== Caenorhabditis elegans DeHydrogenases, Short chain (dhs-14) [Q9N5G3] ==

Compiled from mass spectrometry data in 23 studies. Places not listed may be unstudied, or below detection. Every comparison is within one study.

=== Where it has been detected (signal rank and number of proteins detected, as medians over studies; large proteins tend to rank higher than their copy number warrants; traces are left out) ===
* dauer larva  #770 of 3100 (1 study)
* young adult  #1100 of 5200 (2 studies, 860 to 1300)
* gonad  #890 of 2500 (1 study)
* whole organism  #1300 of 4100 (6 studies, 820 to 1900)
* whole animal  #1400 of 4700 (4 studies, 780 to 1800)
* whole body  #1500 of 4900 (6 studies, 570 to 1900)
* intestine  #1300 of 2100 (1 study)
* adult worm  #1300 of 2100 (1 study)
* larva  #1900 of 3300 (1 study)

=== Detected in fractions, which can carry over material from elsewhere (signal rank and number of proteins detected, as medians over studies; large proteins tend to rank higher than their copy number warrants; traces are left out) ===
* whole animal, insoluble fraction  #1100 of 3900 (1 study)

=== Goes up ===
* single whole adult Caenorhabditis elegans worms; adult day 5 vs adult day 1: 2-fold (n=11)
* whole adult C. elegans worms; daf-2(e1370) vs wild type, both at day 15 of adulthood: 3.5-fold (n=4)

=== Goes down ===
* single whole adult Caenorhabditis elegans worms; adult day 10 vs adult day 5: 1.9-fold (n=10)
* whole daf-2(e1370) mutant Caenorhabditis elegans larvae; L3 larvae (exiting dauer) vs dauer larvae: 11-fold (n=3)
* whole Caenorhabditis elegans worms; ufd-3 mutant vs wild type: 1.6-fold (n=3)
* insoluble fraction of lysate from non-synchronized hsp-17 deletion Caenorhabditis elegans heated at 37 °C; added Hsp16.2 vs no added chaperone: 2.5-fold (n=4)
* whole adult C. elegans worms; day 15 vs day 1 of adulthood, wild type: 2.7-fold (n=4)
* whole adult Caenorhabditis elegans worms fed E. coli HT115; ncl-1 RNAi vs control RNAi at adult day 6: 1.7-fold (n=5)
* whole 4-day-old adult Caenorhabditis elegans EG1285 unc-47p::GFP GABAergic reporter worms; 200 µg/mL silica nanoparticles vs water mock control: 3-fold (n=6)
* whole wild-type Caenorhabditis elegans worms grown on E. coli; metformin (100 mM) vs untreated, in wild-type worms: 1.7-fold (n=3)